**SAUSA300_0172 – Uncharacterized protein in Staphylococcus aureus**

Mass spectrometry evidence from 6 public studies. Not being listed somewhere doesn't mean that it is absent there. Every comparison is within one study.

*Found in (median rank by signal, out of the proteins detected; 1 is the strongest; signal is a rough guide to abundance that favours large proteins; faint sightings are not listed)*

- cultured cells; #710 of 1600 (4 studies, 61 to 1000)

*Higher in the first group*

- 6 h vs 3 h of growth — cells of Staphylococcus aureus USA300 LAC grown in TSB — 2.3× (n=4)
- 16 h vs 3 h of growth — cells of Staphylococcus aureus USA300 LAC grown in TSB — 4.8× (n=4)
- 16 h vs 3 h of growth — secreted proteins from Staphylococcus aureus USA300 LAC cultures grown in TSB — 6× (n=4)
- growth in milk vs growth on bovine serum — Staphylococcus aureus JE2 (MRSA) cultures grown on agar — 110× (n=5)

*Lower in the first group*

- 500 µM 2,2-dipyridyl (6 h) vs untreated — Staphylococcus aureus USA300 LAC wild-type cells grown in TSB — 1.7× (n=3)
- 6 µM L15 (5 h) vs DMSO — Staphylococcus aureus USA300 Lac (JE2) cells — 11× (n=4)
- cefazolin (16 µg/mL) vs untreated — Staphylococcus aureus USA300 JE2 cultures in BHI broth — 2.8× (n=3)
- growth on bovine serum vs growth on BHI — Staphylococcus aureus JE2 (MRSA) cultures grown on agar — 700× (n=5)
- growth in milk vs growth on BHI — Staphylococcus aureus JE2 (MRSA) cultures grown on agar — 6.7× (n=5)